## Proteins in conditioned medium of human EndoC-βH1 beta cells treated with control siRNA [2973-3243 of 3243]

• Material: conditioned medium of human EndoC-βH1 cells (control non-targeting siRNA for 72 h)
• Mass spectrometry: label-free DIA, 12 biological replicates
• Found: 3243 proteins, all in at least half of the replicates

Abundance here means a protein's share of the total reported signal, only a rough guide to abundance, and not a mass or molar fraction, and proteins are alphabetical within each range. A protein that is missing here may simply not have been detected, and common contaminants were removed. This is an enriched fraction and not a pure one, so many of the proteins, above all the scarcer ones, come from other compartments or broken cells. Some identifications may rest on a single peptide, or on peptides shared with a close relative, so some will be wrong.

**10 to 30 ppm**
• ACSS2 [Q9NR19]; annotated in: cytoplasm and cytosol
• ACTL6B [O94805]; annotated in: nucleus
• ADGRL1 [O94910]; annotated in: cell membrane and cell projection
• ADRM1 [Q16186]; annotated in: cytoplasm and nucleus
• AKAP1 [Q92667]; annotated in: mitochondrion
• ANKS4B [Q8N8V4]; annotated in: cell projection and microvillus
• AQR [O60306]; annotated in: nucleus and nucleoplasm
• ARB2A [Q8WUF8]; annotated in: nucleus and cytoplasm
• ARHGEF1 [Q92888]; annotated in: cytoplasm and membrane
• ARL8A/ARL8B [Q96BM9]; annotated in: late endosome membrane and lysosome
• ARNT2 [Q9HBZ2]; annotated in: nucleus
• ASH2L [Q9UBL3]; annotated in: nucleus
• ATN1 [P54259]; annotated in: nucleus and cytoplasm
• ATP5PB [P24539]; annotated in: mitochondrion
• BCL7B [Q9BQE9]
• BCL9 [O00512]; annotated in: nucleus
• BLOC1S6 [Q9UL45]; annotated in: cytoplasm and membrane
• BORCS6 [Q96GS4]; annotated in: lysosome
• BORCS7 [Q96B45]; annotated in: lysosome
• BPGM [P07738]
• BRD2 [P25440]; annotated in: nucleus and chromosome
• BUD13 [Q9BRD0]; annotated in: nucleus
• C4A/C4B [P0C0L4]; annotated in: secreted and synapse
• CAMK4 [Q16566]; annotated in: cytoplasm and nucleus
• CAMSAP2 [Q08AD1]; annotated in: cytoplasm and cytoskeleton
• CASC3 [O15234]; annotated in: cytoplasm and perinuclear region
• CC2D1B [Q5T0F9]; annotated in: nucleus
• CCDC43 [Q96MW1]
• CCP110 [O43303]; annotated in: cytoplasm and cytoskeleton
• CDC42EP4 [Q9H3Q1]; annotated in: endomembrane system and cytoplasm
• CHKB [Q9Y259]
• CLYBL [Q8N0X4]; annotated in: mitochondrion
• CNOT10 [Q9H9A5]; annotated in: cytoplasm and nucleus
• COL1A2 [P08123]; annotated in: secreted and extracellular space
• COMMD10 [Q9Y6G5]; annotated in: cytoplasm and nucleus
• COMMD3 [Q9UBI1]; annotated in: cytoplasm and nucleus
• CPSF2 [Q9P2I0]; annotated in: nucleus
• CSNK2B [P67870]; annotated in: nucleus
• CTBP2 [P56545]; annotated in: nucleus and synapse
• CTDSPL2 [Q05D32]
• CUL4A [Q13619]
• DCBLD1 [Q8N8Z6]; annotated in: membrane
• DHX16 [O60231]; annotated in: nucleus and nucleoplasm
• DHX8 [Q14562]; annotated in: nucleus
• DNAJC13 [O75165]; annotated in: early endosome and early endosome membrane
• DSN1 [Q9H410]; annotated in: nucleus and chromosome
• DTX3L [Q8TDB6]; annotated in: cytoplasm and nucleus
• EIF2B2 [P49770]; annotated in: cytoplasm and cytosol
• EIF4G3 [O43432]
• EXOC4 [Q96A65]; annotated in: midbody and midbody ring
• EXT2 [Q93063]; annotated in: Golgi and endoplasmic reticulum
• FAM32A [Q9Y421]; annotated in: nucleus
• FKBPL [Q9UIM3]
• FMR1 [Q06787]; annotated in: cytoplasm and cytoplasmic ribonucleoprotein granule
• FNBP4 [Q8N3X1]
• FXR2 [P51116]; annotated in: cytoplasm and cytoplasmic ribonucleoprotein granule
• GADD45GIP1 [Q8TAE8]; annotated in: mitochondrion and nucleus
• GAS2 [O43903]; annotated in: cytoplasm and cytoskeleton
• GEMIN5 [Q8TEQ6]; annotated in: nucleus and nucleoplasm
• GLYR1 [Q49A26]; annotated in: nucleus and chromosome
• GOSR1 [O95249]; annotated in: Golgi
• GPN1 [Q9HCN4]; annotated in: cytoplasm and nucleus
• GTF2E2 [P29084]; annotated in: nucleus
• HDDC2 [Q7Z4H3]
• HLCS [P50747]; annotated in: cytoplasm and mitochondrion
• HMG20A [Q9NP66]; annotated in: nucleus
• HPGD [P15428]; annotated in: cytoplasm
• HSD17B8 [Q92506]; annotated in: mitochondrion
• HTRA1 [Q92743]; annotated in: cell membrane and secreted
• ING5 [Q8WYH8]; annotated in: nucleus and chromosome
• INTS14 [Q96SY0]; annotated in: nucleus
• ISCU [Q9H1K1]; annotated in: mitochondrion and cytoplasm
• ITCH [Q96J02]; annotated in: cell membrane and cytoplasm
• KMT2A [Q03164]; annotated in: nucleus
• LAMC2 [Q13753]; annotated in: secreted and extracellular space
• LEO1 [Q8WVC0]; annotated in: nucleus
• LNPEP [Q9UIQ6]; annotated in: cell membrane and secreted
• LONP1 [P36776]; annotated in: mitochondrion
• LPIN1 [Q14693]; annotated in: cytoplasm and cytosol
• MAP7 [Q14244]; annotated in: cytoplasm and perinuclear region
• MAX [P61244]; annotated in: nucleus and cell projection
• MCMBP [Q9BTE3]; annotated in: nucleus
• MED9 [Q9NWA0]; annotated in: nucleus
• MELTF [P08582]; annotated in: cell membrane
• MRPL42 [Q9Y6G3]; annotated in: mitochondrion
• MVK [Q03426]; annotated in: cytoplasm and peroxisome
• NAA30 [Q147X3]; annotated in: cytoplasm and nucleus
• NBEA [Q8NFP9]; annotated in: cytoplasm and membrane
• NDUFS1 [P28331]; annotated in: mitochondrion
• NELFB [Q8WX92]; annotated in: nucleus
• NIFK [Q9BYG3]; annotated in: nucleus and nucleolus
• NOP10 [Q9NPE3]; annotated in: nucleus and nucleolus
• NSMAF [Q92636]
• NSRP1 [Q9H0G5]; annotated in: nucleus
• NT5DC2 [Q9H857]; annotated in: cytoplasm
• NTS [P30990]; annotated in: secreted and cytoplasmic vesicle
• NUDT19 [A8MXV4]; annotated in: peroxisome
• NUP98 [P52948]; annotated in: nucleus and nuclear pore complex
• OGFOD1 [Q8N543]; annotated in: cytoplasm and nucleus
• OGFR [Q9NZT2]; annotated in: cytoplasm and nucleus
• PCDH20 [Q8N6Y1]; annotated in: cell membrane
• PDE4DIP [Q5VU43]; annotated in: Golgi and cytoplasm
• PDIA5 [Q14554]; annotated in: endoplasmic reticulum
• PIK3R4 [Q99570]; annotated in: late endosome and cytoplasmic vesicle
• PLAA [Q9Y263]; annotated in: nucleus and cytoplasm
• PLCB3 [Q01970]; annotated in: cytoplasm and membrane
• PLEKHA5 [Q9HAU0]; annotated in: cytoplasm
• PLXNC1 [O60486]; annotated in: membrane
• POGLUT2 [Q6UW63]; annotated in: endoplasmic reticulum
• POLA2 [Q14181]; annotated in: nucleus
• POLR2J/POLR2J2/POLR2J3 [P52435]; annotated in: nucleus
• PPP1R18 [Q6NYC8]; annotated in: cytoplasm and cytoskeleton
• PPP1R3E [Q9H7J1]
• PRIM2 [P49643]
• PRKAG1 [P54619]
• PRPSAP1 [Q14558]
• PTGES2 [Q9H7Z7]; annotated in: Golgi and cytoplasm
• PTPN12 [Q05209]; annotated in: cytoplasm and cell junction
• PTPRT [O14522]; annotated in: membrane
• RAB3B [P20337]; annotated in: cell membrane and Golgi
• RAB5C [P51148]; annotated in: cell membrane and early endosome membrane
• RABGGTA [Q92696]
• RABGGTB [P53611]
• RALA [P11233]; annotated in: cell membrane and cleavage furrow
• RBBP6 [Q7Z6E9]; annotated in: nucleus and nucleolus
• RBM15 [Q96T37]; annotated in: nucleus and nucleoplasm
• RING1 [Q06587]; annotated in: nucleus
• RNF214 [Q8ND24]
• RPL29 [P47914]; annotated in: cytoplasm
• RPN2 [P04844]; annotated in: endoplasmic reticulum
• S100A16 [Q96FQ6]; annotated in: nucleus and nucleolus
• SEC24B [O95487]; annotated in: cytoplasmic vesicle and copii-coated vesicle membrane
• SERF2 [P84101]
• SLC25A13 [Q9UJS0]; annotated in: mitochondrion
• SLC7A8 [Q9UHI5]; annotated in: cell membrane and basolateral cell membrane
• SLTM [Q9NWH9]; annotated in: nucleus
• SNX18 [Q96RF0]; annotated in: endomembrane system and endosome membrane
• SRPK2 [P78362]; annotated in: cytoplasm and nucleus
• SRSF6 [Q13247]; annotated in: nucleus
• SS18L1 [O75177]; annotated in: nucleus and chromosome
• SSU72 [Q9NP77]; annotated in: nucleus and cytoplasm
• STX2 [P32856]; annotated in: membrane
• TACC1 [O75410]; annotated in: cytoplasm and nucleus
• TGOLN2 [O43493]; annotated in: cell membrane and Golgi
• THOC1 [Q96FV9]; annotated in: nucleus and nucleoplasm
• TINAGL1 [Q9GZM7]; annotated in: secreted
• TM9SF4 [Q92544]; annotated in: membrane and Golgi
• TMEM184C [Q9NVA4]; annotated in: membrane
• TNPO3 [Q9Y5L0]; annotated in: nucleus and cytoplasm
• TOP2B [Q02880]; annotated in: nucleus and nucleolus
• TSC22D4 [Q9Y3Q8]; annotated in: nucleus and cytoplasm
• TSPAN7 [P41732]; annotated in: membrane
• UBR1 [Q8IWV7]; annotated in: cytoplasm and cytosol
• UNC13B [O14795]; annotated in: cytoplasm and membrane
• VPS45 [Q9NRW7]; annotated in: Golgi and endosome membrane
• YAF2 [Q8IY57]; annotated in: nucleus
• ZNF516 [Q92618]; annotated in: nucleus

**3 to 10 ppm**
• ADAM17 [P78536]; annotated in: cell membrane
• ADAMTS5 [Q9UNA0]; annotated in: secreted and extracellular space
• AKAP8 [O43823]; annotated in: nucleus and nucleolus
• ANKRD13D/ANKRD13A [Q6ZTN6]; annotated in: cell membrane and late endosome
• ANXA1 [P04083]; annotated in: nucleus and cytoplasm
• ARL6IP1 [Q15041]; annotated in: endomembrane system and endoplasmic reticulum
• ASCC2 [Q9H1I8]; annotated in: nucleus
• ATP6V0C [P27449]; annotated in: cytoplasmic vesicle and clathrin-coated vesicle membrane
• ATRX [P46100]; annotated in: nucleus and chromosome
• BZW1/BZW2 [Q7L1Q6]
• C1orf174 [Q8IYL3]; annotated in: nucleus
• C2CD2L [O14523]; annotated in: endoplasmic reticulum and cell membrane
• C2orf69 [Q8N8R5]; annotated in: mitochondrion
• CCDC50 [Q8IVM0]; annotated in: cytoplasm
• CCDC9 [Q9Y3X0]
• CHD7 [Q9P2D1]; annotated in: nucleus and nucleolus
• CLCC1 [Q96S66]; annotated in: endoplasmic reticulum
• COPS7B [Q9H9Q2]; annotated in: cytoplasm and nucleus
• DGUOK [Q16854]; annotated in: mitochondrion
• DUSP23 [Q9BVJ7]; annotated in: cytoplasm and cytosol
• EAPP [Q56P03]; annotated in: cytoplasm and nucleus
• EMC10 [Q5UCC4]; annotated in: endoplasmic reticulum and secreted
• ESF1 [Q9H501]; annotated in: nucleus and nucleolus
• ETNK1 [Q9HBU6]; annotated in: cytoplasm
• EVL [Q9UI08]; annotated in: cytoplasm and cytoskeleton
• FAM171A2 [A8MVW0]; annotated in: membrane
• FREM2 [Q5SZK8]; annotated in: cell membrane
• GFER [P55789]; annotated in: mitochondrion and cytoplasm
• GKAP1 [Q5VSY0]; annotated in: Golgi
• GPATCH2 [Q9NW75]; annotated in: nucleus and nucleolus
• GPC3 [P51654]; annotated in: cell membrane
• GREM1 [O60565]; annotated in: secreted
• HDAC4 [P56524]; annotated in: nucleus and cytoplasm
• HID1 [Q8IV36]; annotated in: cytoplasm and Golgi
• HMGN2 [P05204]; annotated in: nucleus and cytoplasm
• HMGN4 [O00479]; annotated in: nucleus
• HTT [P42858]; annotated in: cytoplasm and nucleus
• IQSEC3 [Q9UPP2]; annotated in: cytoplasm and postsynaptic density
• KRI1 [Q8N9T8]
• LIG1 [P18858]; annotated in: nucleus
• LILRA3 [Q8N6C8]; annotated in: secreted
• LTBP3 [Q9NS15]; annotated in: secreted and extracellular space
• LYRM2 [Q9NU23]; annotated in: mitochondrion
• MAGEL2 [Q9UJ55]; annotated in: early endosome and cytoplasm
• MGAM/MGAM2 [O43451]; annotated in: apical cell membrane
• MMRN1 [Q13201]; annotated in: secreted
• MPLKIP [Q8TAP9]; annotated in: nucleus and cytoplasm
• MPZL1 [O95297]; annotated in: membrane
• NCALD [P61601]
• NCOR2 [Q9Y618]; annotated in: nucleus
• NEMF [O60524]; annotated in: cytoplasm and cytosol
• NMRAL1 [Q9HBL8]; annotated in: cytoplasm and perinuclear region
• NOP58 [Q9Y2X3]; annotated in: nucleus and nucleolus
• NSMCE2 [Q96MF7]; annotated in: nucleus and chromosome
• NSMCE4A [Q9NXX6]; annotated in: nucleus and chromosome
• NT5C3B [Q969T7]; annotated in: cytoplasm
• NUDT15 [Q9NV35]
• PAPLN [O95428]; annotated in: secreted
• PAPSS1 [O43252]
• PEX1 [O43933]; annotated in: cytoplasm and cytosol
• PFKP [Q01813]; annotated in: cytoplasm
• PLEKHM2 [Q8IWE5]; annotated in: cytoplasm and lysosome
• PLXNA3 [P51805]; annotated in: cell membrane
• POGZ [Q7Z3K3]; annotated in: nucleus and chromosome
• POLN [Q7Z5Q5]; annotated in: nucleus
• POLR1F [Q3B726]; annotated in: nucleus and nucleolus
• PPP2R5E [Q16537]; annotated in: cytoplasm
• PRDM10 [Q9NQV6]; annotated in: nucleus
• PRKAG2 [Q9UGJ0]
• PRKCI [P41743]; annotated in: cytoplasm and membrane
• PRPF38B [Q5VTL8]; annotated in: nucleus
• PTPRZ1 [P23471]; annotated in: cell membrane and secreted
• PXK [Q7Z7A4]; annotated in: cytoplasm and cell membrane
• R3HCC1 [Q9Y3T6]
• RAB11FIP5 [Q9BXF6]; annotated in: cytoplasm and recycling endosome membrane
• RAB9A [P51151]; annotated in: cell membrane and endoplasmic reticulum
• RACGAP1 [Q9H0H5]; annotated in: nucleus and cytoplasm
• RPL13A/RPL13AP3 [P40429]; annotated in: cytoplasm
• SART3 [Q15020]; annotated in: nucleus and nucleoplasm
• SCFD1 [Q8WVM8]; annotated in: cytoplasm and endoplasmic reticulum
• SHBG [P04278]; annotated in: secreted
• SQSTM1 [Q13501]; annotated in: cytoplasmic vesicle and autophagosome
• STEEP1 [Q9H5V9]; annotated in: cytoplasm and endoplasmic reticulum
• STRN4 [Q9NRL3]; annotated in: cytoplasm
• SUGP2 [Q8IX01]; annotated in: nucleus
• TCEAL2 [Q9H3H9]; annotated in: nucleus
• TIPIN [Q9BVW5]; annotated in: cytoplasm and nucleus
• TMCC3 [Q9ULS5]; annotated in: endoplasmic reticulum
• TMED9 [Q9BVK6]; annotated in: endoplasmic reticulum and Golgi
• TMEM132D [Q14C87]; annotated in: membrane
• TMEM263 [Q8WUH6]; annotated in: membrane
• TOMM34 [Q15785]; annotated in: cytoplasm and mitochondrion
• TRAFD1 [O14545]
• UBE2C [O00762]
• VAC14 [Q08AM6]; annotated in: endosome membrane and microsome membrane
• VIRMA [Q69YN4]; annotated in: nucleus and nucleoplasm
• VPS26C [O14972]; annotated in: endosome
• VPS37B [Q9H9H4]; annotated in: late endosome membrane
• WIZ [O95785]; annotated in: nucleus
• XPO5 [Q9HAV4]; annotated in: nucleus and cytoplasm
• XXYLT1 [Q8NBI6]; annotated in: endoplasmic reticulum
• ZC3HAV1 [Q7Z2W4]; annotated in: cytoplasm and nucleus
• ZHX3 [Q9H4I2]; annotated in: nucleus
• ZMYND8 [Q9ULU4]; annotated in: nucleus and chromosome

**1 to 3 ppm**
• ABCF2 [Q9UG63]
• ANK1 [P16157]; annotated in: cytoplasm and cytoskeleton
• APC [P25054]; annotated in: cell junction and adherens junction
• C17orf75 [Q9HAS0]; annotated in: Golgi and cytoplasmic vesicle
• CNOT2 [Q9NZN8]; annotated in: cytoplasm and nucleus
• EXOC7 [Q9UPT5]; annotated in: cytoplasm and cytosol
• LRRC24 [Q50LG9]; annotated in: membrane
• PKP1 [Q13835]; annotated in: cell junction and desmosome
• SRP19 [P09132]; annotated in: cytoplasm and nucleus

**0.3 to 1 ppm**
• CHTOP [Q9Y3Y2]; annotated in: nucleus and nucleolus